ANKRD49 (Ankyrin repeat domain-containing protein 49) in Homo sapiens [Q8WVL7]

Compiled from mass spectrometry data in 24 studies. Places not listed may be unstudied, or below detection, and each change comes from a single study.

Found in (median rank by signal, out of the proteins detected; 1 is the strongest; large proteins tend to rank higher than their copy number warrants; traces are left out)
- cardiac organoids — #1200 of 6600 (1 study)
- skin organoid epidermis — #4100 of 7100 (1 study)
- 1321N1 cells — #5100 of 11000 (1 study)
- iPSC-derived dopaminergic neurons — #4800 of 8800 (1 study)
- endothelial colony forming cells — #4700 of 8300 (1 study)
- K562 cells — #4200 of 6500 (2 studies, 3000 to 5400)
- HEK293T cells — #5200 of 8500 (3 studies, 3500 to 6200)
- U2OS cells — #5600 of 8700 (1 study)
- MCF7 cells — #6000 of 8900 (1 study)
- SH-SY5Y cells — #6400 of 9400 (1 study)
- lymphoma cell lines — #6300 of 9100 (1 study)

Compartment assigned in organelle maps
- cytosol (UniProt gives nucleus) — NCI-H2009 cells, HEK293 cells

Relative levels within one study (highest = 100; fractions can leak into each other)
- haematopoietic and lymphoid cancer cell lines 100, liver cancer cell lines 63, ovary cancer cell lines 63, endometrium cancer cell lines 62, down to biliary tract cancer cell lines 36
- HCC1954 cells 100, HCC1187 cells 66, HCC1937 cells 63, HCC70 cells 62, down to LCC2 cells 49

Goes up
- FBL knockdown vs scrambled control, 96 h, in cultured human cells: 1.4× (n=3)
- day 2 vs day 0 of neuronal differentiation, in H9 human embryonic stem cells differentiating into induced neurons by NGN2 induction: 1.4× (n=2)
- day 4 vs day 0 of neuronal differentiation, in H9 human embryonic stem cells differentiating into induced neurons by NGN2 induction: 1.5× (n=2)
- day 6 vs day 0 of neuronal differentiation, in H9 human embryonic stem cells differentiating into induced neurons by NGN2 induction: 1.6× (n=2)
- day 8 vs day 0 of neuronal differentiation, in H9 human embryonic stem cells differentiating into induced neurons by NGN2 induction: 1.6× (n=2); this study has 2 more such comparisons
- compound T (48 h) vs DMSO, in human LNCaP cells: 2.8× (n=3)

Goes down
- 22Rv1 prostate cancer cells vs benign RWPE-1 cells, both in MEM, in human 22Rv1 prostate cancer cells vs human RWPE-1 benign prostate epithelial cells: 1.9× (n=3)
- chronic heat stress 39 °C for 4 days vs 37 °C, wild type, in human HEK293T cells: 2.3× (n=3)
- chronic heat stress 39 °C for 1 day vs 37 °C, Hsp90α knockout, in human HEK293T cells: 1.8× (n=3)
- chronic heat stress 39 °C for 4 days vs 37 °C, Hsp90α knockout, in human HEK293T cells: 1.9× (n=3)
- chronic heat stress 39 °C for 1 day vs 37 °C, Hsp90β knockout, in human HEK293T cells: 1.9× (n=3)
- chronic heat stress 39 °C for 4 days vs 37 °C, Hsp90β knockout, in human HEK293T cells: 1.7× (n=3)
- LNCaP prostate cancer cells vs benign RWPE-1 cells, both in MEM, in human LNCaP prostate cancer cells vs human RWPE-1 benign prostate epithelial cells: 2.3× (n=3)
- temozolomide for 6 days vs untreated, in human U251 glioblastoma cells under continuous temozolomide treatment: quantified only in Day 0 (n=5)

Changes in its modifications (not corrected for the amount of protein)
- S95 phosphorylation (Q8WVL7): USP7 inhibitor (2 h) vs untreated, in human retinal pigment epithelial cells: 1.7× lower (n=3)
- S95 phosphorylation (Q8WVL7): okadaic acid vs untreated, in human retinal pigment epithelial cells: 1.6× lower (n=3)